## CAPN5 (Calpain 5), Canis lupus

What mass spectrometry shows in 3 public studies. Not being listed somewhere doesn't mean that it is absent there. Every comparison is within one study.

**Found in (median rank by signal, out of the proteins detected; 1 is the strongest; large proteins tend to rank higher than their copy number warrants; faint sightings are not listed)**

endothelial colony-forming cells — no. 2300 of 7200 (1 study)

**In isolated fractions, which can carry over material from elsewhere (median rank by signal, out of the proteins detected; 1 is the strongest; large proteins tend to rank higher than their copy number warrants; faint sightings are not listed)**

MDCK cells, extracellular vesicles — no. 140 of 570 (1 study)

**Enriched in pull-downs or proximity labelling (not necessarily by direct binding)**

claudin 1 pull-down vs GFP alone [anti-GFP pull-downs from MDCK-C7 cells expressing tagged human claudins or GFP]: 2.1-fold (n=4)
claudin 18.1 pull-down vs GFP alone [anti-GFP pull-downs from MDCK-C7 cells expressing tagged human claudins or GFP]: 2.9-fold (n=4)
claudin 18.2 pull-down vs GFP alone [anti-GFP pull-downs from MDCK-C7 cells expressing tagged human claudins or GFP]: 2.6-fold (n=4)